MCEE, Methylmalonyl-CoA epimerase in Sus scrofa

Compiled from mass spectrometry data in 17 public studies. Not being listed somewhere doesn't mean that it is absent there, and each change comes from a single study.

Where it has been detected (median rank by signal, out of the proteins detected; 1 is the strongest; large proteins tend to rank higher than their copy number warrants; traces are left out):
left ventricle — rank 450 of 5000 (1 study)
left atrium — rank 510 of 5200 (1 study)
right ventricle — rank 530 of 5000 (1 study)
right atrium — rank 550 of 5200 (1 study)
heart left ventricle — rank 1000 of 2400 (2 studies, 720 to 1300)
kidney — rank 1300 of 3300 (1 study)
pancreatic ductal organoids — rank 2000 of 8300 (1 study)
liver — rank 1500 of 3700 (2 studies, 940 to 2100)
fermented sausage (Sus scrofa with Lactococcus lactis) — rank 1200 of 1900 (1 study)
heart — rank 1300 of 2400 (1 study)
distal colon — rank 1600 of 3200 (1 study)
granulosa cells — rank 1900 of 4300 (1 study)
longissimus dorsi muscle — rank 2600 of 5100 (1 study)
pancreas — rank 3200 of 6500 (2 studies, 2800 to 3600)
cerebral cortex — rank 2800 of 4600 (1 study)
lung — rank 4100 of 6100 (1 study)

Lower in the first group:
360 days vs 60 days of age [backfat of Ningxiang barrow pigs]: 1.3x (n=3)
6 months vs 0 months old, small-body Lijiang pigs [longissimus dorsi muscle of small-body Lijiang pigs]: 2.2x (n=3)